# PF3D7_1134100 Protein disulfide isomerase in Plasmodium falciparum

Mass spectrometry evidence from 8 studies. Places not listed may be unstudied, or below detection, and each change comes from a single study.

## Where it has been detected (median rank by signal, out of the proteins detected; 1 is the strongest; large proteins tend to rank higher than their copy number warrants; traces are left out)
- gametocytes — #210 of 4300 (1 study)
- cultured cells — #200 of 3500 (3 studies, 170 to 360)
- cultured cells (Plasmodium falciparum with Homo sapiens) — #220 of 2500 (1 study)
- asexual blood stage (Plasmodium falciparum with Homo sapiens) — #520 of 5900 (1 study)
- stage V gametocytes — #430 of 2300 (1 study)

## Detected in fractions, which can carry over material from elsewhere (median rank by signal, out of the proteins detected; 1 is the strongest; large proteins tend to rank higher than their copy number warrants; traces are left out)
- gametocytes, 35-45% sucrose fraction — #260 of 1700 (1 study)
- gametocytes, 45-60% sucrose fraction — #360 of 1700 (1 study)
- gametocytes, 25-35% sucrose fraction — #440 of 1600 (1 study)

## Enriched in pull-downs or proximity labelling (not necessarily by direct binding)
- streptavidin pull-downs from Plasmodium falciparum NF54 gametocytes; Md1-TurboID with biotin vs untagged wild type: quantified only in Md1-TurboID +biotin (n=3)